**A0A2K5UDS4 (Ferritin) in Macaca fascicularis**

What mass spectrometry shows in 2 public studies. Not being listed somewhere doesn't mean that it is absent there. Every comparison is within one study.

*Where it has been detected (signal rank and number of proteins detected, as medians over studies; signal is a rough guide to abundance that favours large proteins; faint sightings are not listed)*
- cerebral cortex; #200 of 5300 (1 study)
- spinal cord; #200 of 5200 (1 study)

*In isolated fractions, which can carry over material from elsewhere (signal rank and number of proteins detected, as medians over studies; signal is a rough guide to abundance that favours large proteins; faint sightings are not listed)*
- cerebral cortex, synaptosomes; #770 of 7900 (1 study)